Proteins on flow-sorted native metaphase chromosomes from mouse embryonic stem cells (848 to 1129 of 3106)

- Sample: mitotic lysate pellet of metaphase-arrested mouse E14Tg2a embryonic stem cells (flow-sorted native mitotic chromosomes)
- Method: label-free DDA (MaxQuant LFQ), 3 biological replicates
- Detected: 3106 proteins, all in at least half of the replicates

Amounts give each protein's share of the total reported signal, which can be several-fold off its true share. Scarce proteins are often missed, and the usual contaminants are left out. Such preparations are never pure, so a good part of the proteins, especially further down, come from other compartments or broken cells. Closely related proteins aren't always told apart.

rank	symbol	abundance (ppm)	found_in	known_location
848	Brd9	75	3/3	nucleus
849	Cenpk	75	3/3	nucleus and chromosome
850	Pdhb	75	3/3	mitochondrion
851	Nip7	75	3/3	nucleus and nucleolus
852	Actr8	74	3/3	nucleus and chromosome
853	Serpinh1	74	3/3	endoplasmic reticulum
854	Mat2a	74	3/3	
855	Rab1a	74	3/3	Golgi and endoplasmic reticulum
856	Fip1l1	74	3/3	nucleus
857	Cdk12	74	3/3	nucleus
858	Kdm2b	74	3/3	nucleus and nucleolus
859	Tnpo1	73	3/3	cytoplasm and nucleus
860	Baz2a	73	3/3	nucleus and nucleolus
861	Aco2	73	3/3	mitochondrion
862	Tefm	73	3/3	mitochondrion
863	Parn	73	3/3	nucleus and cytoplasm
864	Tpr	73	3/3	nucleus and nuclear pore complex
865	Znf518a	73	3/3	nucleus
866	Larp4	72	3/3	cytoplasm and stress granule
867	Srrt	72	3/3	nucleus and nucleoplasm
868	Zw10	72	3/3	cytoplasm and endoplasmic reticulum
869	Nudc	72	3/3	cytoplasm and cytoskeleton
870	Sin3a	72	3/3	nucleus and nucleolus
871	Cpsf2	71	3/3	nucleus
872	Ina	71	3/3	
873	Jade3	71	3/3	
874	Pou5f1	71	3/3	cytoplasm and nucleus
875	Usp10	71	3/3	cytoplasm and nucleus
876	Lap3	70	3/3	cytoplasm
877	Suv39h2	70	3/3	nucleus and chromosome
878	Atp5pb	70	3/3	mitochondrion
879	Ppp1cb	70	3/3	cytoplasm and nucleus
880	Fmr1	70	3/3	cytoplasm and cytoplasmic ribonucleoprotein granule
881	Myo18a	70	3/3	Golgi and cytoplasm
882	Pdia6	70	3/3	endoplasmic reticulum and cell membrane
883	Rfc5	69	3/3	nucleus
884	Slu7	69	3/3	nucleus and cytoplasm
885	Mcm2	69	3/3	nucleus and chromosome
886	Myo10	69	3/3	cytoplasm and cytosol
887	Zmym2	69	3/3	nucleus
888	Znf280c	69	3/3	nucleus
889	Zwilch	69	3/3	chromosome and centromere
890	Edc4	69	3/3	cytoplasm and p-body
891	Eral1	69	3/3	mitochondrion
892	Capza2	69	3/3	
893	Smarcad1	69	3/3	nucleus and chromosome
894	Ash2l	68	3/3	nucleus
895	Tsr1	68	3/3	nucleus and nucleolus
896	Ddost	68	3/3	endoplasmic reticulum
897	Copb1	68	3/3	cytoplasm and Golgi
898	P4ha2	68	3/3	endoplasmic reticulum
899	Ahsa1	67	3/3	cytoplasm and cytosol
900	Rae1	67	3/3	cytoplasm and nucleus
901	Polr2c	67	3/3	nucleus
902	Stau1	67	3/3	cytoplasm and rough endoplasmic reticulum
903	Srsf9	67	3/3	nucleus
904	Trim26	67	3/3	cytoplasm and nucleus
905	Eif3g	67	3/3	cytoplasm and nucleus
906	Polr2b	66	3/3	nucleus
907	Xpo5	66	3/3	nucleus and cytoplasm
908	Dpy30	66	3/3	nucleus and Golgi
909	Rps6ka1	66	3/3	nucleus and cytoplasm
910	Nepro	66	3/3	nucleus and nucleolus
911	Hnrnpab	66	3/3	nucleus and cytoplasm
912	Ap2b1	65	3/3	cell membrane and membrane
913	Lmnb2	65	3/3	nucleus
914	Psrc1	65	3/3	cytoplasm and cytoskeleton
915	Blmh	65	3/3	cytoplasm and cytoplasmic granule
916	Tpm4	65	3/3	cytoplasm and cytoskeleton
917	Slc25a1	65	3/3	mitochondrion
918	Zranb2	64	3/3	nucleus
919	Vapa	64	3/3	endoplasmic reticulum and cell membrane
920	Dnajc9	64	3/3	nucleus and cytoplasm
921	Ubap2l	64	3/3	nucleus and chromosome
922	Pard3	64	3/3	cytoplasm and endomembrane system
923	Nuf2	64	3/3	nucleus and chromosome
924	Kif11	64	3/3	cytoplasm and cytoskeleton
925	Nop9	64	3/3	
926	L3mbtl2	64	3/3	nucleus
927	H3c1	64	2/3	nucleus and chromosome
928	Cdk11b	63	3/3	
929	Actr3	63	3/3	cytoplasm and cytoskeleton
930	Aff4	63	3/3	nucleus and chromosome
931	Ctps1	63	3/3	cytoplasm and cytosol
932	Znf106	63	3/3	nucleus and nucleolus
933	Rcor2	63	3/3	nucleus
934	Mark2	63	3/3	cell membrane and lateral cell membrane
935	Ctbp2	62	3/3	nucleus and synapse
936	Brpf1	62	3/3	nucleus and chromosome
937	Cope	62	3/3	cytoplasm and Golgi
938	Eif4g2	62	3/3	
939	Crnkl1	62	3/3	nucleus
940	Ppp1r12a	62	3/3	cytoplasm and cytoskeleton
941	Rbm17	62	3/3	nucleus
942	Rbm27	62	3/3	cytoplasm and nucleus
943	Gpatch4	62	3/3	
944	Pbrm1	61	3/3	nucleus
945	Ptges3	61	3/3	cytoplasm
946	Map1b	61	3/3	cytoplasm and cytoskeleton
947	Rbm19	61	3/3	nucleus and nucleolus
948	Dnajc2	61	3/3	nucleus and cytoplasm
949	Glyr1	61	3/3	nucleus and chromosome
950	Luc7l	61	3/3	
951	Eif3d	61	3/3	cytoplasm
952	Nsa2	61	3/3	nucleus and nucleolus
953	Nars1	60	3/3	cytoplasm
954	Stip1	60	3/3	cytoplasm and nucleus
955	Nup85	60	3/3	nucleus and nuclear pore complex
956	Rrp8	60	3/3	nucleus and nucleolus
957	Nsf	60	3/3	cytoplasm
958	Etfa	60	3/3	mitochondrion
959	Yars1	60	3/3	cytoplasm and nucleus
960	Mad1l1	60	3/3	nucleus and chromosome
961	Copg1	60	3/3	cytoplasm and cytosol
962	Stoml2	59	3/3	cell membrane and mitochondrion
963	Blm	59	3/3	nucleus
964	Impdh2	59	3/3	cytoplasm and nucleus
965	Dnttip1	59	3/3	nucleus
966	Srfbp1	59	3/3	cytoplasm and perinuclear region
967	Wapl	59	3/3	nucleus and chromosome
968	Arf1/Arf3	59	3/3	Golgi and synapse
969	Psmd1	58	3/3	
970	Elavl1	58	3/3	cytoplasm and nucleus
971	Usp14	58	3/3	cytoplasm and cell membrane
972	Asns	58	3/3	
973	Pfkl	58	3/3	cytoplasm
974	Acly	58	3/3	cytoplasm and cytosol
975	Znf512	58	3/3	nucleus
976	Spc24	57	3/3	nucleus and chromosome
977	Naa15	57	3/3	cytoplasm and nucleus
978	Dbt	57	3/3	mitochondrion
979	Csnk2b	57	3/3	nucleus
980	Pa2g4	57	3/3	cytoplasm and nucleus
981	Ik	57	3/3	nucleus and nucleoplasm
982	Nfx1	57	3/3	nucleus
983	Tfrc	57	3/3	cell membrane and melanosome
984	Znf219	56	3/3	nucleus
985	Rbpj	56	3/3	nucleus and cytoplasm
986	Gmps	56	3/3	cytoplasm and cytosol
987	Safb	56	3/3	nucleus
988	Larp7	56	3/3	nucleus and nucleoplasm
989	Fus	56	3/3	nucleus
990	Rbm34	56	3/3	nucleus and nucleolus
991	Akap9	56	3/3	Golgi and cytoplasm
992	Polr1c	56	3/3	nucleus and cytoplasm
993	RTRAF	56	3/3	nucleus and cytoplasm
994	Znf518b	56	3/3	nucleus
995	Ints6	56	3/3	nucleus and chromosome
996	Ipo7	56	3/3	cytoplasm and nucleus
997	Gemin2	56	3/3	nucleus and gem
998	Atf1	56	3/3	nucleus
999	Rpp40	55	3/3	nucleus and nucleolus
1000	Tpi1	55	3/3	cytoplasm
1001	Ccdc137	55	3/3	chromosome
1002	Sec13	55	3/3	cytoplasmic vesicle and copii-coated vesicle membrane
1003	Epb41l2	55	3/3	cytoplasm and cytoskeleton
1004	Pcgf6	55	3/3	nucleus
1005	Phf6	55	3/3	nucleus and nucleolus
1006	Usp9x	55	3/3	cytoplasm and cytosol
1007	Slc3a2	55	3/3	apical cell membrane and cell membrane
1008	Spice1	55	3/3	cytoplasm and cytoskeleton
1009	Smpd4	55	3/3	endoplasmic reticulum and Golgi
1010	Wdr5	55	3/3	nucleus
1011	Eif3f	55	3/3	cytoplasm
1012	Melk	55	3/3	cell membrane
1013	Snrpd1	54	2/3	cytoplasm and cytosol
1014	Rfc3	54	3/3	nucleus
1015	Phgdh	54	3/3	
1016	Sltm	54	3/3	nucleus
1017	Sf3b4	54	3/3	nucleus
1018	Trim6	54	3/3	cytoplasm
1019	Nucks1	54	3/3	nucleus and chromosome
1020	Pdzd4	54	3/3	cytoplasm and cell cortex
1021	Psmd12	54	3/3	
1022	Hjurp	53	3/3	nucleus and nucleolus
1023	Ythdc1	53	3/3	nucleus
1024	Gja1	53	3/3	cell membrane and cell junction
1025	Twnk	53	3/3	mitochondrion
1026	Prpf38b	53	3/3	nucleus
1027	Eloc	53	3/3	nucleus
1028	Uqcrc2	53	3/3	mitochondrion
1029	Cnbp	52	3/3	nucleus and cytoplasm
1030	N4bp3	52	3/3	cytoplasmic vesicle and cell projection
1031	FAM120A	52	3/3	cytoplasm and cell membrane
1032	Sf3b5	52	3/3	nucleus
1033	Ttn	52	3/3	cytoplasm and nucleus
1034	Srp68	52	3/3	cytoplasm and nucleus
1035	Snrpa1	52	3/3	nucleus
1036	Lsg1	52	3/3	cytoplasm and endoplasmic reticulum
1037	Daxx	52	3/3	cytoplasm and nucleus
1038	Dnaja3	52	3/3	mitochondrion and cytoplasm
1039	Ogt	52	3/3	cytoplasm and nucleus
1040	Puf60	52	3/3	nucleus
1041	Psmd7	51	3/3	
1042	Cdk1	51	3/3	nucleus and cytoplasm
1043	Aspm	51	3/3	cytoplasm and cytoskeleton
1044	Ptma	51	3/3	nucleus
1045	Xab2	51	3/3	nucleus
1046	Efl1	51	2/3	
1047	Dab2	51	3/3	cytoplasmic vesicle and clathrin-coated vesicle membrane
1048	Hadhb	51	3/3	mitochondrion and endoplasmic reticulum
1049	Tma16	51	3/3	nucleus
1050	Pycr2	51	3/3	cytoplasm and mitochondrion
1051	Trmt10c	51	3/3	mitochondrion
1052	Foxk1	51	3/3	nucleus and cytoplasm
1053	Gars1	51	3/3	cytoplasm and mitochondrion
1054	Trim41	51	3/3	cytoplasm and nucleus
1055	Gab1	50	3/3	
1056	Lonp1	50	3/3	mitochondrion
1057	Eif2a	50	3/3	
1058	Mtco2	50	3/3	mitochondrion
1059	Erlin2	50	3/3	endoplasmic reticulum
1060	Gnb1	50	3/3	
1061	Trim25	50	3/3	cytoplasm and stress granule
1062	Rpl37a	50	3/3	cytoplasm
1063	Rad21	50	3/3	nucleus and chromosome
1064	Pgam5	50	3/3	mitochondrion
1065	Glg1	49	3/3	cell membrane and Golgi
1066	Hmgn1	49	3/3	nucleus and cytoplasm
1067	Zfx	49	3/3	nucleus
1068	Nid1	49	3/3	secreted and extracellular space
1069	Mis18a	49	3/3	nucleus and chromosome
1070	Spc25	49	3/3	nucleus and chromosome
1071	Col4a1	49	3/3	secreted and extracellular space
1072	Ddx19a	49	3/3	cytoplasm and nucleus
1073	Cit	49	3/3	cytoplasm
1074	Gtf3c1	49	3/3	nucleus
1075	Tubgcp3	48	3/3	cytoplasm and cytoskeleton
1076	Xpc	48	3/3	nucleus and chromosome
1077	Nup155	48	3/3	nucleus and nuclear pore complex
1078	Ppp1r9b	48	3/3	cytoplasm and cytoskeleton
1079	Epha2	48	3/3	cell membrane and cell projection
1080	Gnai2	48	3/3	cytoplasm and cytoskeleton
1081	Farsa	48	3/3	cytoplasm
1082	Eif3i	47	3/3	cytoplasm
1083	Ubn2	47	3/3	
1084	Mark3	47	3/3	cell membrane and cell projection
1085	Plaa	47	3/3	nucleus and cytoplasm
1086	Rab7a	47	3/3	cytoplasmic vesicle and phagosome membrane
1087	Ola1	47	3/3	cytoplasm and nucleus
1088	Tubb3	47	3/3	cytoplasm and cytoskeleton
1089	Sf3b6	47	3/3	nucleus
1090	Etf1	47	3/3	cytoplasm
1091	Pdlim7	46	3/3	cytoplasm and cytoskeleton
1092	Tet2	46	3/3	nucleus and chromosome
1093	Lrp2	46	3/3	apical cell membrane and endosome lumen
1094	Pinx1	46	3/3	nucleus and nucleolus
1095	Cenpt	46	3/3	nucleus and chromosome
1096	Wdr76	46	3/3	
1097	Suclg2	46	3/3	mitochondrion
1098	Kpna1	46	3/3	cytoplasm and nucleus
1099	Ankrd17	46	3/3	cytoplasm and nucleus
1100	Timeless	46	3/3	nucleus and chromosome
1101	Psmd3	46	3/3	
1102	Polr1b	45	3/3	nucleus and nucleolus
1103	Rbm10	45	3/3	nucleus
1104	Rhoa	45	3/3	cell membrane and cytoplasm
1105	Lig1	45	3/3	nucleus
1106	Cetn2	45	3/3	cytoplasm and cytoskeleton
1107	Emc8	45	3/3	endoplasmic reticulum
1108	Glrx3	45	3/3	cytoplasm and cytosol
1109	Gdi2	45	3/3	cytoplasm and membrane
1110	Kpna3	45	3/3	cytoplasm and nucleus
1111	Fam83h	45	3/3	cytoplasm and cytoskeleton
1112	Kri1	45	3/3	
1113	Usp39	44	3/3	nucleus
1114	Hook2	44	3/3	cytoplasm and cytoskeleton
1115	Zc3h8	44	3/3	nucleus
1116	Col4a2	44	3/3	secreted and extracellular space
1117	Adss2	44	3/3	cytoplasm and mitochondrion
1118	Uqcrc1	44	3/3	mitochondrion
1119	Coil	44	3/3	nucleus and cajal body
1120	Yme1l1	44	3/3	mitochondrion
1121	Far1	44	3/3	peroxisome
1122	Plrg1	44	3/3	nucleus
1123	Suclg1	44	3/3	mitochondrion
1124	Kif5b	44	3/3	cytoplasm and cytoskeleton
1125	Atp5po	44	3/3	mitochondrion
1126	Dsn1	43	3/3	nucleus and chromosome
1127	Eri1	43	3/3	cytoplasm and nucleus
1128	Eif3h	43	3/3	cytoplasm
1129	Polr1a	43	3/3	nucleus and nucleolus